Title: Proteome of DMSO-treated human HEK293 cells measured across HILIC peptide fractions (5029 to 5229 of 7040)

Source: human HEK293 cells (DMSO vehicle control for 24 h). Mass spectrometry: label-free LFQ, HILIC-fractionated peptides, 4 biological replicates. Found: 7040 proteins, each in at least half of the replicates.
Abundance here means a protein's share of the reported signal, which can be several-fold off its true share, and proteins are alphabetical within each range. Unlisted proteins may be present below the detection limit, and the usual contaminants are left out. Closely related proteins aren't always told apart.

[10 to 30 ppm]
Acyl-coenzyme A thioesterase 1 (ACOT1); Adenosine deaminase (ADA); Disintegrin and metalloproteinase domain-containing protein 17 (ADAM17); Arf-GAP with GTPase, ANK repeat and PH domain-containing protein 1 (AGAP1); RAC-gamma serine/threonine-protein kinase (AKT3); Delta-aminolevulinic acid dehydratase (ALAD); Nucleic acid dioxygenase ALKBH1 (ALKBH1); Ankyrin repeat domain-containing protein 11 (ANKRD11); Cotranscriptional regulator ARB2A (ARB2A); Brefeldin A-inhibited guanine nucleotide-exchange protein 3 (ARFGEF3); ADP-ribosylation factor-like protein 6-interacting protein 6 (ARL6IP6); Polycomb group protein ASXL1 (ASXL1); ATPase family AAA domain-containing protein 5 (ATAD5); Cyclic AMP-dependent transcription factor ATF-7 (ATF7); Serine-protein kinase ATM (ATM); Copper-transporting ATPase 1 (ATP7A); Beta-1,3-glucosyltransferase (B3GLCT); BRD4-interacting chromatin-remodeling complex-associated protein (BICRA); Biogenesis of lysosome-related organelles complex 1 subunit 1 (BLOC1S1); BCL2/adenovirus E1B 19 kDa protein-interacting protein 2 (BNIP2); BUD13 homolog (BUD13); Calcium/calmodulin-dependent protein kinase type IV (CAMK4).
Calpain-7 (CAPN7); Caspase-2 (CASP2); Coiled-coil domain-containing protein 8 (CCDC8); Cyclin-T2 (CCNT2); Cell division cycle 7-related protein kinase (CDC7); Cell division cycle-associated protein 3 (CDCA3); Centrosomal protein of 290 kDa (CEP290); Centrosomal protein of 97 kDa (CEP97); Claspin (CLSPN); Copine-8 (CPNE8); Cellular retinoic acid-binding protein 1 (CRABP1); Casein kinase I isoform delta (CSNK1D); Casein kinase I isoform gamma-3 (CSNK1G3); Procathepsin L (CTSL); Disabled homolog 2-interacting protein (DAB2IP); DDB1- and CUL4-associated factor 15 (DCAF15); Doublecortin domain-containing protein 2 (DCDC2); ATP-dependent RNA helicase DDX19B (DDX19B); Probable ATP-dependent RNA helicase DDX59 (DDX59); DENN domain-containing protein 10 (DENND10/DENND10P1); Derlin-1 (DERL1); DNA (cytosine-5)-methyltransferase 3A (DNMT3A).
Aspartyl aminopeptidase (DNPEP); Dipeptidyl peptidase 8 (DPP8); Kinetochore-associated protein DSN1 homolog (DSN1); tRNA-uridine aminocarboxypropyltransferase 2 (DTWD2); tRNA-dihydrouridine(16/17) synthase [NAD(P)(+)]-like (DUS1L); Protein ECT2 (ECT2); Echinoderm microtubule-associated protein-like 2 (EML2); Glutamyl aminopeptidase (ENPEP); Enhancer of polycomb homolog 2 (EPC2); 40-kDa huntingtin-associated protein (F8A1); FERM, ARHGEF and pleckstrin domain-containing protein 2 (FARP2); F-box/LRR-repeat protein 19 (FBXL19); F-box only protein 5 (FBXO5); F-box only protein 9 (FBXO9); Protein fem-1 homolog B (FEM1B); FYVE, RhoGEF and PH domain-containing protein 1 (FGD1); Formin-2 (FMN2); FERM domain-containing protein 8 (FRMD8); Protein furry homolog-like (FRYL); Tyrosine-protein kinase Fyn (FYN); Glycerol kinase (GK/GK3); Glycosylated lysosomal membrane protein (GLMP).
Ganglioside GM2 activator (GM2A); Golgin subfamily A member 5 (GOLGA5); Growth factor receptor-bound protein 10 (GRB10); Glutamate receptor-interacting protein 1 (GRIP1); Genetic suppressor element 1 (GSE1); E3 ISG15--protein ligase HERC5 (HERC5); Hypoxia-inducible factor 1-alpha inhibitor (HIF1AN); Inositol polyphosphate-4-phosphatase type I A (INPP4A); Integrator complex subunit 10 (INTS10); Integrator complex subunit 4 (INTS4); Inositol hexakisphosphate kinase 1 (IP6K1); Importin-13 (IPO13); Iron-sulfur cluster assembly enzyme ISCU (ISCU); T-cell immunomodulatory protein (ITFG1); Integral membrane protein 2B (ITM2B); DISP complex protein LRCH3 (LRCH3); Mucosa-associated lymphoid tissue lymphoma translocation protein 1 (MALT1); Endoplasmic reticulum mannosyl-oligosaccharide 1,2-alpha-mannosidase (MAN1B1); Mitogen-activated protein kinase 9 (MAPK9); MARVEL domain-containing protein 2 (MARVELD2); Microtubule-associated serine/threonine-protein kinase 2 (MAST2); MAU2 chromatid cohesion factor homolog (MAU2).
Methyl-CpG-binding domain protein 2 (MBD2); Mediator of RNA polymerase II transcription subunit 25 (MED25); N(6)-adenosine-methyltransferase non-catalytic subunit METTL14 (METTL14); Mitofusin-2 (MFN2); E3 ubiquitin-protein ligase MIB1 (MIB1); Target of rapamycin complex subunit LST8 (MLST8); Male-specific lethal 1 homolog (MSL1); Transcription termination factor 3, mitochondrial (MTERF3); Mitochondrial fission regulator 1-like (MTFR1L); Phosphatidylinositol-3,5-bisphosphate 3-phosphatase MTMR14 (MTMR14); Mitochondrial ubiquitin ligase activator of NFKB 1 (MUL1); Matrix-remodeling-associated protein 7 (MXRA7); Neuron navigator 1 (NAV1); Negative regulator of P-body association (NBDY); Condensin-2 complex subunit H2 (NCAPH2); Protein NCBP2AS2 (NCBP2AS2); NADH dehydrogenase [ubiquinone] flavoprotein 3, mitochondrial (NDUFV3); E3 ubiquitin-protein ligase NEDD4-like (NEDD4L); Neudesin (NENF); Nuclear factor of activated T-cells 5 (NFAT5); Protein NipSnap homolog 3A (NIPSNAP3A); NF-kappa-B inhibitor-interacting Ras-like protein 2 (NKIRAS2).
Iron-sulfur cluster transfer protein NUBPL (NUBPL); Bis(5'-nucleosyl)-tetraphosphatase [asymmetrical] (NUDT2); Obscurin-like protein 1 (OBSL1); Outer dense fiber protein 2 (ODF2); Proteasomal ATPase-associated factor 1 (PAAF1); Paladin (PALD1); mRNA (2'-O-methyladenosine-N(6)-)-methyltransferase (PCIF1); [Pyruvate dehydrogenase [acetyl-transferring]]-phosphatase 1, mitochondrial (PDP1); Peroxisomal membrane protein PEX16 (PEX16); Polyhomeotic-like protein 3 (PHC3); Phosphatidylinositol 3-kinase regulatory subunit beta (PIK3R2); Phosphoinositide 3-kinase regulatory subunit 4 (PIK3R4); Lysosomal phospholipase A and acyltransferase (PLA2G15); Patatin-like phospholipase domain-containing protein 4 (PNPLA4); DNA polymerase subunit gamma-1 (POLG); Liprin-beta-1 (PPFIBP1); Protein phosphatase 1 regulatory subunit 21 (PPP1R21); Serine/threonine-protein phosphatase 2A 55 kDa regulatory subunit B delta isoform (PPP2R2D); Calcineurin subunit B type 1 (PPP3R1); Serine/threonine-protein phosphatase 4 regulatory subunit 3B (PPP4R3B); 5'-AMP-activated protein kinase catalytic subunit alpha-2 (PRKAA2); Protein kinase C eta type (PRKCH).
PRKR-interacting protein 1 (PRKRIP1); Tyrosine-protein phosphatase non-receptor type 6 (PTPN6); Rab GTPase-activating protein 1 (RABGAP1); Ran-binding protein 10 (RANBP10); Ras GTPase-activating protein nGAP (RASAL2); Rabenosyn-5 (RBSN); DNA-binding protein RFX5 (RFX5); RANBP2-like and GRIP domain-containing protein 8 (RGPD8); Rho-related BTB domain-containing protein 3 (RHOBTB3); E3 ubiquitin-protein ligase RNF169 (RNF169); RNA-binding region-containing protein 3 (RNPC3); Pseudouridylate synthase RPUSD4, mitochondrial (RPUSD4); SEC14-like protein 1 (SEC14L1); Sentrin-specific protease 6 (SENP6); SH3 domain-containing protein 19 (SH3D19); SH3KBP1-binding protein 1 (SHKBP1); Nucleotide exchange factor SIL1 (SIL1); Paired amphipathic helix protein Sin3b (SIN3B); Signal-induced proliferation-associated protein 1 (SIPA1); Solute carrier family 25 member 36 (SLC25A36); Sodium-coupled neutral amino acid symporter 1 (SLC38A1); Zinc transporter ZIP10 (SLC39A10).
Zinc transporter ZIP6 (SLC39A6); Sodium-dependent neutral amino acid transporter B(0)AT2 (SLC6A15); Cationic amino acid transporter 2 (SLC7A2); Ankyrin repeat domain-containing protein SOWAHC (SOWAHC); SLIT-ROBO Rho GTPase-activating protein 1 (SRGAP1); Pre-mRNA-splicing factor SYF2 (SYF2); Transforming acidic coiled-coil-containing protein 1 (TACC1); Transcription initiation factor TFIID subunit 2 (TAF2); Protein TANC1 (TANC1); TBC1 domain family member 8B (TBC1D8B); Tubulin-specific chaperone cofactor E-like protein (TBCEL); AP-4 complex accessory subunit Tepsin (TEPSIN); Testis-expressed protein 264 (TEX264); Trans-Golgi network integral membrane protein 2 (TGOLN2); Peroxynitrite isomerase THAP4 (THAP4); Rho guanine nucleotide exchange factor TIAM1 (TIAM1); Trinucleotide repeat-containing gene 6A protein (TNRC6A); Torsin-1B (TOR1B); Tripartite motif-containing protein 3 (TRIM3); tRNA (adenine(58)-N(1))-methyltransferase, mitochondrial (TRMT61B); Transient receptor potential cation channel subfamily M member 7 (TRPM7); Tetratricopeptide repeat protein 13 (TTC13).
Tetratricopeptide repeat protein 28 (TTC28); Tetratricopeptide repeat protein 5 (TTC5); Ubiquinol-cytochrome c reductase complex assembly factor 4 (UQCC4); Unhealthy ribosome biogenesis protein 2 homolog (URB2); Ubiquitin carboxyl-terminal hydrolase 32 (USP32); Intermembrane lipid transfer protein VPS13A (VPS13A); Vacuolar protein sorting-associated protein 26C (VPS26C); Vacuolar protein-sorting-associated protein 36 (VPS36); WD repeat-containing protein 13 (WDR13); WD repeat domain phosphoinositide-interacting protein 4 (WDR45); GATOR2 complex protein WDR59 (WDR59); WD repeat-containing protein 7 (WDR7); WD repeat-containing protein 76 (WDR76); WD repeat-containing protein 89 (WDR89); E3 ubiquitin-protein ligase XIAP (XIAP); Exportin-6 (XPO6); Protein YIPF5 (YIPF5); Protein YIPF6 (YIPF6); E3 SUMO-protein ligase ZBED1 (ZBED1); Zinc finger and BTB domain-containing protein 21 (ZBTB21); Zinc finger E-box-binding homeobox 1 (ZEB1); Zinc finger protein 148 (ZNF148).
Zinc finger protein 280C (ZNF280C); E3 SUMO-protein ligase ZNF451 (ZNF451); Zinc finger protein 813 (ZNF813).